== APZ42_011124 (Myelin P2 protein) in Daphnia magna ==

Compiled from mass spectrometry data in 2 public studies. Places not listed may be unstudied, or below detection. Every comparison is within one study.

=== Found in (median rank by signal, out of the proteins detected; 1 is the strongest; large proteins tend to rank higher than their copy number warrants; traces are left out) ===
  whole body: #110 of 4400 (1 study)
  whole organism: #130 of 2300 (1 study)
  gut: #2100 of 5000 (1 study)